**Proteome of cultured mouse primary ovarian granulosa cells treated with control siRNA (rows 1–229 of 3209)**

Granulosa cells are the supporting cells that surround the oocyte in ovarian follicles and produce steroid hormones. Here, primary granulosa cells from mouse ovaries were grown in culture and transfected with a scrambled, non-targeting siRNA. They are the control for cells in which the kinase AKT1, a central node of PI3K signalling, was knocked down. Whole-cell protein extracts were digested with trypsin and measured by label-free mass spectrometry.

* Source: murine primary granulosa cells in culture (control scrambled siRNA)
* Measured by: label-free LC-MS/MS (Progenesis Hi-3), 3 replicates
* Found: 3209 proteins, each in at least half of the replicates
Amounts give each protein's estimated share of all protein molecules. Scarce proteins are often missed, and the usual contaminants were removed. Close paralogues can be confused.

gene name,accession,share (ppm)
Actb,P60710,24000
Ppia,P17742,15000
Eef1a1,P10126,13000
Gapdh,P16858,9700
Vim,P20152,9400
Tuba1a,P68369,8900
Uba52,P62984,8400
Tubb2a,Q7TMM9,8400
Eno1,P17182,7900
Hspd1,P63038,7700
Hsd3b1,P24815,7500
Serpinh1,P19324,7300
Eef2,P58252,5800
Hspa5,P20029,5500
Hspa8,P63017,5500
Fdx1,P46656,5300
Atp5f1b,P56480,5100
Idh1,O88844,4800
Hsp90ab1,P11499,4800
H2bc3,Q64475,4800
Hsp90aa1,P07901,4600
Tubb5,P99024,4600
Ywhaz,P63101,4500
Pgam1,Q9DBJ1,4500
Eif4a1,P60843,4500
Calr,P14211,4400
S100a6,P14069,4400
Pfn1,P62962,4300
Ephx2,P34914,4300
Aldh1a1,P24549,4200
Ywhah,P68510,4200
Flna,Q8BTM8,3900
Lgals1,P16045,3800
Akr1b1,P45376,3500
Pkm,P52480,3400
Cyp11a1,Q9QZ82,3400
Pdia3,P27773,3400
Anxa5,P48036,3300
Tln1,P26039,3300
P4hb,P09103,3100
Ldha,P06151,3000
Tagln,P37804,3000
Hspa1a,Q61696,3000
Aldh1a7,O35945,3000
Calm1,P62204,3000
Prdx2,Q61171,2900
H4c1,P62806,2900
Actn4,P57780,2800
Prdx1,P35700,2800
Gapdhs,Q64467,2800
Myh9,Q8VDD5,2700
H2ac20,Q64523,2600
Cfl1,P18760,2600
Ywhae,P62259,2500
Tubb4a,Q9D6F9,2500
Tpm2,P58774,2500
Actn1,Q7TPR4,2400
Rbm3,O89086,2400
Pdia6,Q922R8,2400
Des,P31001,2400
Aldoa,P05064,2300
Cap1,P40124,2300
Hsp90b1,P08113,2300
Tpi1,P17751,2300
Rplp2,P99027,2200
Hsd3b2,P26149,2200
Anxa2,P07356,2200
Lonp1,Q8CGK3,2200
Arf4,P61750,2200
Hspe1,Q64433,2200
Eef1g,Q9D8N0,2200
Vcp/Katnal2,Q01853,2100
S100a11,P50543,2100
Psmb2,Q9R1P3,2100
Npm1,Q61937,2100
Atp5f1a,Q03265,2100
Tagln2,Q9WVA4,2100
Mdh2,P08249,2000
Rps7,P62082,2000
Rasl2-9,Q61820,2000
Nme2,Q01768,2000
Anxa1,P10107,1900
Psmc4,P54775,1900
H1-4,P43274,1800
Rpsa,P14206,1800
Snrpd1,P62315,1800
Ckap4,Q8BMK4,1700
Vnn1,Q9Z0K8,1700
Slc25a5,P51881,1700
Hnrnpa3,Q8BG05,1700
Eif5a,P63242,1700
Tpm4,Q6IRU2,1700
Rps3,P62908,1700
Mybbp1a,Q7TPV4,1600
Rps17,P63276,1600
Canx,P35564,1600
Cs,Q9CZU6,1600
Cyb5a,P56395,1600
Anp32a,O35381,1600
Hnrnpa2b1,O88569,1600
Prph,P15331,1600
Fdxr,Q61578,1500
Eef1b,O70251,1500
Rps19,Q9CZX8,1500
Cse1l,Q9ERK4,1500
Nono,Q99K48,1500
Ppib,P24369,1500
Cfl2,P45591,1500
Set,Q9EQU5,1400
Rps12,P63323,1400
Rps3a,P97351,1400
Tpm1,P58771,1400
Cltc,Q68FD5,1400
Hnrnpk,P61979,1400
Rpl23a,P62751,1400
Fscn1,Q61553,1400
Rps6,P62754,1400
Rplp0,P14869,1400
Tkt,P40142,1400
Me1,P06801,1400
Nme1,P15532,1400
Rps8,P62242,1400
Rps5,P97461,1400
Tmsb10,Q6ZWY8,1400
Nipbl,Q6KCD5,1400
Msmo1,Q9CRA4,1400
Rdx,P26043,1300
Cct7,P80313,1300
Tuba8,Q9JJZ2,1300
Sec61a1,P61620,1300
Ptma,P26350,1300
Acadm,P45952,1300
Vcl,Q64727,1300
Slc25a3,Q8VEM8,1300
Aco1,P28271,1300
Kpnb1,P70168,1300
Hyou1,Q9JKR6,1300
Acsf2,Q8VCW8,1300
Pebp1,P70296,1300
Arhgdia,Q99PT1,1300
Rps18,P62270,1200
Rps4x,P62702,1200
Gstp2,P46425,1200
Calu,O35887,1200
Adk,P55264,1200
Rpl6,P47911,1200
Dbi,P31786,1200
Tpt1,P63028,1200
Hnrnpab,Q99020,1200
Rpl18,P35980,1200
Cct2,P80314,1200
Rpl3,P27659,1200
Sod1,P08228,1200
Ipo9,Q91YE6,1200
Arf3,P61205,1200
Pgk1,P09411,1100
Rps20,P60867,1100
Rps2,P25444,1100
Slc25a4,P48962,1100
Eif3f,Q9DCH4,1100
Rpl13,P47963,1100
Myh11,O08638,1100
Rps14,P62264,1100
Uqcrc2,Q9DB77,1100
Rpl9,P51410,1100
Rack1,P68040,1100
Nudt21,Q9CQF3,1100
Ran,P62827,1100
Cct6a,P80317,1100
Fdps,Q920E5,1100
H3-3a,P84244,1100
Ube2n,P61089,1100
Ctsd,P18242,1100
Rpl7,P14148,1100
Myl12b,Q3THE2,1100
Rpl31,P62900,1100
Gsn,P13020,1100
Ywhag,P61982,1100
Atp5f1d,Q9D3D9,1100
Msn,P26041,1100
Bzw1,Q9CQC6,1000
Rps15,P62843,1000
Rps28,P62858,1000
Myl6/Myl3,Q60605,1000
Gstp1,P19157,1000
Rps21,Q9CQR2,1000
Actn3,O88990,1000
Ptprq,P0C5E4,1000
Dpy30,Q99LT0,1000
Rpl34,Q9D1R9,1000
Oat,P29758,1000
Hnrnpa1,P49312,1000
Myl9,Q9CQ19,1000
Mdh1,P14152,1000
Pgd,Q9DCD0,1000
Elp3,Q9CZX0,1000
Etfa,Q99LC5,1000
Vdac1,Q60932,1000
Ezr/Crocc,P26040,1000
Hnrnph1,O35737,990
Rpl10a,P53026,990
Naca,P70670,980
Uba1,Q02053,980
Rps24,P62849,970
Arhgap1,Q5FWK3,960
Alyref2,Q9JJW6,960
Vapa,Q9WV55,960
Fkbp1a,P26883,960
Cnn3,Q9DAW9,950
Serpinb6,Q60854,950
Cnn2,Q08093,950
Pabpc1,P29341,950
Ywhaq,P68254,940
Ddost,O54734,940
Rpl13a,P19253,940
Ptbp1/Ptbp2,P17225,930
Rpl7a,P12970,920
Fis1,Q9CQ92,920
Rab10/Rab33b/Rab39a/…,P61027,920
Rpl14,Q9CR57,920
Rps13,P62301,910
Zyx,Q62523,910
Psmb7,P70195,910
Pdia4,P08003,910
Cox4i1,P19783,910
Anxa3,O35639,900
Dstn,Q9R0P5,890
Rps16,P14131,890
Rps15a,P62245,890

Apart from the usual cytoskeletal, glycolytic and chaperone proteins, the steroidogenic enzymes 3-beta-hydroxysteroid dehydrogenase (Hsd3b1) and cholesterol side-chain cleavage enzyme (Cyp11a1) rank among the most abundant proteins, as does adrenodoxin (Fdx1), which supplies electrons to Cyp11a1. This fits the steroid-producing role of granulosa cells, which luteinize readily in culture. Smooth-muscle gamma actin and beta-actin-like protein 2 share most of their peptides with cytoplasmic actin, so their separate amounts are uncertain.